Aldedh domain-containing protein (ALDH6A1), Gallus gallus [E1C155]

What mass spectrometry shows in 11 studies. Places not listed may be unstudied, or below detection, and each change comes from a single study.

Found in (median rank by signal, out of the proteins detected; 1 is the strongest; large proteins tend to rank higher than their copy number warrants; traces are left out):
liver	#270 of 3300 (2 studies, 210 to 330)
breast muscle	#300 of 840 (2 studies, 280 to 330)
skeletal muscle	#440 of 1000 (1 study)
chondrogenic micromass culture	#1100 of 5900 (1 study)
bursa of Fabricius (Gallus gallus with Reticuloendotheliosis virus)	#1100 of 5600 (1 study)
brain	#1500 of 6300 (1 study)
midbrain	#2400 of 5800 (1 study)
DT40 cells	#3500 of 6100 (1 study)

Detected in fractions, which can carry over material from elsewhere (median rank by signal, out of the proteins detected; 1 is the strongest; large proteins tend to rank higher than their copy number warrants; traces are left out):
pectoralis major muscle, sarcoplasmic reticulum	#380 of 1700 (1 study)

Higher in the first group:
day 6 vs day 1 of chondrogenic culture, in chondrogenic micromass cultures from chicken embryonic limb bud chondroprogenitor cells: 1.6× (n=3)

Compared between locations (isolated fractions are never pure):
migrasomes (trypsin) vs cell body, in Gallus gallus embryo cells: 1.8× higher (n=2)